== Q9D937 (Uncharacterized protein C11orf98 homolog) in Mus musculus ==

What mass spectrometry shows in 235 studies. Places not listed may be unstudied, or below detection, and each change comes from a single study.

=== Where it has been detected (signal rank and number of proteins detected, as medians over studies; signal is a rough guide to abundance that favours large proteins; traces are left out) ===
• pancreatic cancer organoids: no. 400 of 5100 (1 study)
• lung adenocarcinoma cells: no. 670 of 5500 (1 study)
• marginal zone B cells: no. 760 of 4900 (1 study)
• splenic marginal zone B cells: no. 760 of 4900 (1 study)
• naive CD8+ T cells: no. 1000 of 4700 (2 studies, 960 to 1100)
• B16-F10 cells: no. 1300 of 7400 (1 study)
• immortalized bone marrow-derived macrophages: no. 1200 of 5400 (2 studies, 740 to 1600)
• J774A.1 cells: no. 1400 of 5900 (1 study)
• peritoneal macrophages: no. 1500 of 6800 (1 study)
• CGR8 cells: no. 1400 of 6000 (1 study)
• pancreatic cancer cells: no. 1600 of 7100 (1 study)
• spleen B cells: no. 1500 of 5900 (2 studies, 1000 to 1900)
• small cell lung cancer cells: no. 1500 of 5700 (1 study)
• hematopoietic stem cells: no. 1400 of 5100 (2 studies, 760 to 2100)
• BMA3.1A7 cells: no. 1500 of 5500 (1 study)
• CD4+ T cells: no. 1700 of 7100 (6 studies, 1100 to 2200)
• KPK cells: no. 1300 of 3700 (1 study)
• posterior presomitic mesoderm: no. 1800 of 7400 (1 study)
• hematopoietic progenitor cells: no. 1700 of 6600 (1 study)
• CD8+ T cells: no. 1800 of 6700 (12 studies, middle half 1000 to 2000)
• RIL-175 cells: no. 970 of 1900 (1 study)
• Ba/F3 cells: no. 1700 of 5700 (1 study)
• anterior presomitic mesoderm: no. 2000 of 7500 (1 study)
• somites: no. 2000 of 7500 (1 study)
• pre-B cells: no. 1300 of 3000 (2 studies, 690 to 2000)
• embryonic stem cells: no. 1700 of 4900 (20 studies, middle half 1300 to 2200)
• BV-2 cells: no. 2000 of 7100 (2 studies, 1700 to 2400)
• natural killer cells: no. 1700 of 4600 (2 studies, 1400 to 1900)
• spleen: no. 2000 of 6300 (8 studies, middle half 1600 to 2400)
• thymus: no. 2300 of 7800 (3 studies, 2000 to 3600)
• lymph node T cells: no. 2200 of 7000 (1 study)
• neural stem cells: no. 1600 of 4000 (3 studies, 1600 to 2700)
• neuroblastoma tumor: no. 2400 of 8200 (2 studies, 1200 to 3600)
• activated B cells: no. 2300 of 7800 (2 studies, 2000 to 2600)
• blood basophils: no. 1600 of 3700 (1 study)
• bone marrow inflammatory monocytes: no. 2200 of 6700 (1 study)
• muscle stem cells: no. 2000 of 5900 (2 studies, 1100 to 3000)
• kidney medullary cells: no. 1700 of 4200 (1 study)
• leukemia stem cells: no. 2100 of 6100 (2 studies, 1800 to 2300)
• KP-1 cells: no. 1700 of 3600 (1 study)
• abscess interface (Mus musculus with Staphylococcus aureus): no. 1300 of 2200 (1 study)
• cytotoxic T cells: no. 2300 of 6600 (5 studies, 1700 to 4000)
• AML12 cells: no. 2100 of 5800 (2 studies, 1700 to 2500)
• T cells: no. 2100 of 5700 (2 studies, 1200 to 3100)
• lung tumor-derived cells: no. 1300 of 2000 (1 study)
• RAW264.7 cells: no. 2100 of 5300 (3 studies, 1700 to 2300)
• cultured microglia: no. 2400 of 7000 (1 study)
• glomerulus: no. 2300 of 6200 (2 studies, 1600 to 3000)
• Hoxb8-derived macrophages: no. 2200 of 5100 (2 studies, 1400 to 3000)
• spinal cord macrophages: no. 2800 of 8400 (1 study)
• NIH-3T3 cells: no. 2300 of 5700 (5 studies, 1600 to 2900)
• splenic red pulp macrophages: no. 2500 of 6400 (1 study)
• Hepa 1-6 cells: no. 2800 of 7800 (1 study)
• spinal cord stem cell cultures: no. 2200 of 4900 (1 study)
• kidney abscess (Mus musculus with Staphylococcus aureus): no. 1500 of 2100 (1 study)
• mIMCD-3 cells: no. 2300 of 5100 (2 studies, 1800 to 2800)
• IMG microglial cells: no. 2800 of 7700 (2 studies, 2300 to 3400)
• embryonic fibroblasts: no. 2300 of 5100 (14 studies, middle half 1900 to 2900)
• retinal progenitor cells: no. 2300 of 4700 (1 study)
• neural retina: no. 2600 of 6200 (2 studies, 2500 to 2700)
• blastocyst: no. 2200 of 4400 (3 studies, 1000 to 2900)
• Th17 cells: no. 1900 of 3100 (1 study)
• kidney glomerulus: no. 3200 of 8800 (1 study)
• fibroblasts: no. 2700 of 6400 (2 studies, 2500 to 2900)
• muscle satellite cells: no. 1800 of 2700 (1 study)
• CLU177 cells: no. 2200 of 4100 (1 study)
• lung neutrophils: no. 2200 of 4200 (1 study)
• mammary tumor cells: no. 1800 of 2700 (1 study)
• iKras PDAC cells: no. 2500 of 5100 (1 study)
• retina: no. 2400 of 4500 (3 studies, 980 to 2800)
• microglia: no. 2800 of 6100 (6 studies, 780 to 3900)
• bone marrow pro/pre-B cells: no. 2300 of 4200 (1 study)
• lineage-negative bone marrow cells: no. 2300 of 4000 (1 study)
• skeletal muscle: no. 2200 of 3700 (1 study)
• B cells: no. 3000 of 6800 (2 studies, 890 to 5200)
• hepatoma cells: no. 3400 of 8600 (1 study)
• MEF cells: no. 2600 of 5100 (1 study)
• cancer-associated fibroblasts: no. 2800 of 5500 (1 study)
• round spermatids: no. 2900 of 6100 (2 studies, 2500 to 3400)
• Hoxb8 progenitor cells: no. 2600 of 4800 (1 study)
• bone marrow neutrophils: no. 2500 of 4200 (1 study)
• brain endothelial cells: no. 2500 of 4300 (3 studies, 2100 to 2500)
• pluripotent stem cells: no. 3200 of 7000 (1 study)
• fetal liver HSPCs: no. 2400 of 3800 (1 study)
• cortical GFP-negative cells: no. 2500 of 3900 (2 studies, 2200 to 2700)
• bEnd.3 cells: no. 2900 of 5600 (1 study)
• Neuro-2a cells: no. 2900 of 5500 (2 studies, 1800 to 4100)
• colon epithelium (Mus musculus with Citrobacter rodentium): no. 3100 of 6300 (1 study)
• Th2 cells: no. 3400 of 7200 (2 studies, 3000 to 3700)
• colon epithelial cells: no. 3000 of 5800 (2 studies, 2000 to 4000)
• cardiac outflow tract: no. 3100 of 6200 (1 study)
• MutuDC cells: no. 3200 of 6400 (1 study)
• bone marrow: no. 3500 of 7600 (2 studies, 2800 to 4300)
• thoracic aorta: no. 3600 of 7900 (1 study)
• intestinal organoids: no. 2800 of 4400 (2 studies, 1800 to 3800)
• small intestine epithelium: no. 3000 of 4900 (1 study)
• blood myeloid cells: no. 3400 of 6000 (1 study)
• activated splenocytes: no. 3100 of 5000 (1 study)
• lung: no. 3900 of 7900 (5 studies, 3200 to 5700)
• heart: no. 3000 of 4400 (2 studies, 2700 to 3200)
• liver: no. 3600 of 6500 (16 studies, middle half 3400 to 4200)
• glomeruli: no. 4500 of 9700 (1 study)
• gonadal adipose tissue: no. 3700 of 6400 (1 study)
• bone marrow-derived macrophages: no. 3700 of 6300 (5 studies, 2000 to 5000)
• AML cells: no. 3500 of 5600 (1 study)
• colon (Mus musculus with Citrobacter rodentium): no. 3200 of 4700 (1 study)
• large intestine: no. 4000 of 7300 (1 study)
• C2C12 cells: no. 3700 of 6100 (2 studies, 3300 to 4100)
• intestine: no. 4200 of 7800 (2 studies, 4100 to 4400)
• spermatocytes: no. 4100 of 7000 (1 study)
• pancreas: no. 4300 of 7400 (2 studies, 4100 to 4400)
• E0771 cells: no. 3800 of 6000 (1 study)
• cortical neurons: no. 4100 of 7000 (2 studies, 3300 to 5000)
• kidney tubules: no. 4000 of 6600 (1 study)
• tenocytes: no. 3900 of 6200 (1 study)
• colon: no. 4100 of 6800 (2 studies, 3300 to 4900)
• testis: no. 5000 of 9600 (2 studies, 3600 to 6300)
• kidney: no. 4400 of 7100 (6 studies, 2900 to 5300)
• pelvis: no. 4100 of 6100 (1 study)
• diaphragm: no. 4100 of 6100 (1 study)
• embryo head: no. 4900 of 7400 (1 study)
• brain: no. 5900 of 9100 (2 studies, 5400 to 6400)

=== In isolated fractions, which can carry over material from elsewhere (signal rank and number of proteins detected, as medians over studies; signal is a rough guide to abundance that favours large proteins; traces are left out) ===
• embryonic stem cells, nucleus: no. 640 of 6700 (1 study)
• embryonic stem cells, chromatin: no. 480 of 2900 (3 studies, 290 to 820)
• stem cells, chromatin: no. 610 of 4300 (1 study)
• pluripotent stem cells, chromatin: no. 970 of 5600 (1 study)
• embryonic stem cells, mitotic chromosomes: no. 800 of 3100 (1 study)
• bone marrow, cytoplasm: no. 2100 of 7300 (1 study)

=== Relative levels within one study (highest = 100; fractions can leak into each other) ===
• blastocyst 100, morula 57, late 1-cell embryo 46, MII oocytes 45, down to late 2-cell embryo 24
• microglia 100, BV-2 cells 15, cultured microglia 14
• spleen 100, bone marrow 89, lung 72, small intestine 56, down to brain 29
• fractions of neural stem cells: cytosol 100, whole 52, nucleus 22

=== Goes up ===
• blastocyst vs full-grown oocyte — blastocysts from C57BL/6J female x PWK/PhJ male mice, cultured in vitro from 8-cell embryos vs full-grown oocytes of C57BL/6J female mice — quantified only in Blastocyst (n=2)
• NAE1 knockout vs wild type — activated CD8+ T cells from mice — 1.5x (n=4)
• 48 h of epiblast-like cell induction vs untreated — mouse embryonic stem cells (E14TG2a) differentiated towards epiblast-like cells — 1.6x (n=4)
• 72 h of epiblast-like cell induction vs untreated — mouse embryonic stem cells (E14TG2a) differentiated towards epiblast-like cells — 1.5x (n=4)
• Lrrc58 siRNA B vs scramble siRNA — primary hepatocytes isolated from mouse liver, cultured — 1.7x (n=5)
• LPS (6 h) vs untreated — immortalized mouse macrophages (wild type) — 3x (n=3)
• LPS (24 h) vs untreated — immortalized mouse macrophages (wild type) — 2.3x (n=3)
• LPS (6 h) vs untreated, in MARCKS knockout cells — immortalized mouse macrophages with CRISPR MARCKS knockout — 4x (n=3)
• LPS (24 h) vs untreated, in MARCKS knockout cells — immortalized mouse macrophages with CRISPR MARCKS knockout — 2x (n=3)
• wild-type Citrobacter rodentium infection vs uninfected — intestinal epithelial cells isolated from the colon of mice — 1.7x (n=2)
• low arginine vs normal arginine medium, both with DMSO — mouse MBEC4 brain microvascular endothelial cells — 1.5x (n=3)
• Pkp2 conditional knockout vs control — right ventricle of mice — 1.4x (n=5)
• zygotene vs leptotene spermatocytes — sorted male germ cells from mouse testis — 1.7x (n=3)
• early diplotene vs late pachytene spermatocytes — sorted male germ cells from mouse testis — 1.9x (n=3)

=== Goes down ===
• LPS + IL-4 stimulation vs naive — primary B cells from mouse lymph nodes, activated in culture — 2.1x (n=3)
• LPS and IL-4 (24 h) vs naive — CD19+ B cells sorted from lymph nodes of adult C57BL/6 mice — 2x (n=3)
• anti-CD40 (40 h) vs naive — B cells purified from lymph nodes of adult C57BL/6 mice — 1.7x (n=3)
• anti-CD40 + IL-4 (40 h) vs naive — B cells purified from lymph nodes of adult C57BL/6 mice — 6x (n=3)
• anti-IgM (40 h) vs naive — B cells purified from lymph nodes of adult C57BL/6 mice — 2.1x (n=3)
• anti-IgM + anti-CD40 (40 h) vs naive — B cells purified from lymph nodes of adult C57BL/6 mice — 2.4x (n=3); this study has 2 more such comparisons
• 24 h starvation vs untreated — cultured Kras-driven mouse cancer cells (PMXS vector control line) — 1.3x (n=3)
• FOXK1 overexpression vs empty vector, both activated with CD3/CD28 for 48 h — primary CD4+ T cells from mice transduced with a Foxk1 vector vs primary CD4+ T cells from mice transduced with an empty vector — 1.6x (n=4)
• CD3/CD28 stimulation for 48 h vs not stimulated, Foxk1 knockout — CD8+ T cells from wild-type mice — 1.7x (n=4)
• C. rodentium-attached vs non-attached cells, wild-type infection at 6 dpi — EpCAM+ colonic epithelial cells sorted from distal colon of C57BL/6 mice — 1.7x (n=3)
• C. rodentium-attached vs non-attached cells, CRM12 infection at 6 dpi — EpCAM+ colonic epithelial cells sorted from distal colon of C57BL/6 mice — 1.4x (n=3)
• NMDA-induced chemical LTD vs untreated — primary cortical neurons cultured from E16.5 C57BL/6 mouse embryos — 1.4x (n=4)
• Clpp knockout plus Lonp1 knockdown vs control — immortalized mouse embryonic fibroblasts — quantified only in control (n=3)
• Lsd1 knockout vs wild type — mouse CCE embryonic stem cells — 1.4x (n=4)
• 50 nM rapamycin (40 h) vs DMSO in Ctu1 knockout cells — mouse EPP2 pancreatic cancer cells with doxycycline-induced Cas9 — 1.6x (n=5)
• day 4 neutrophils vs day 0 progenitors, control cells — neutrophils differentiated from mouse Hoxb8 cells for 4 days vs mouse Hoxb8 cell-derived progenitors, before differentiation — 2.5x (n=3)
• Pam3CSK4 (100 ng/mL, 6 h) vs untreated — immortalized bone-marrow-derived macrophages from mice — 1.6x (n=3)
• Pam3CSK4 priming then transfected Kdo2-lipid A vs untreated — immortalized bone-marrow-derived macrophages from mice — 1.6x (n=3)
• Pam3CSK4 priming then transfected lipid IVa vs untreated — immortalized bone-marrow-derived macrophages from mice — 1.6x (n=3)
• 4-OHT-induced Cdk8 deletion (Cdk8/19 knockout) vs ethanol vehicle — small intestinal organoids from VillinCreER T2 Cdk8 flox/flox Cdk19 knockout mice — 1.9x (n=3)
• 24 h 2D culture of primary hepatocytes vs whole liver — primary hepatocytes isolated from liver of adult male C57BL/6NTac mice and 2D-cultured vs liver of adult male C57BL/6NTac mice — quantified only in Liver (n=8)
• activated (CD11a-positive) vs control (CD11a-negative) CD4+ T cells, in P2rx7 knockout mice — flow-sorted splenic CD4+ T cells from Plasmodium chabaudi-infected mice at day 6 of infection — 1.8x (n=3)
• hypoxia vs normoxia, wild type — murine T cells — 1.7x (n=4)

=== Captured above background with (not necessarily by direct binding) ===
• FUS pull-down vs control pull-down — affinity pull-downs from cultured mouse cells — 3.1x (n=4)
• BirA*-Roquin-1 pull-down vs BirA* alone — streptavidin pull-downs of BirA*-fusion proximity labeling in mouse embryonic fibroblasts (MEFs) — 8.6x (n=4)
• flow-sorted mitotic chromosomes vs mitotic lysate pellet — mitotic lysate pellet of metaphase-arrested mouse E14Tg2a embryonic stem cells — 4.1x (n=3)
• EU-labelled vs no-EU control, 6 h of NANOG degradation — EU-RNA click-chemistry pull-downs from mouse embryonic stem cells — quantified only in EU 6 h (n=3)

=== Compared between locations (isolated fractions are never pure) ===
• nucleus vs whole cell input — mouse neural stem cells — 2.3x lower (n=4)
• nucleus vs cytosol — mouse neural stem cells — 4.4x lower (n=4)
• thymus vs spleen — Mus musculus — 1.9x lower (n=3)

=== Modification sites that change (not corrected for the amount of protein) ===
• S65 phosphorylation (Q9D937): Ybx1 shRNA knockdown vs non-targeting shRNA — mouse Ba/F3 pro-B cells expressing JAK2 V617F — 2.2x lower (n=4)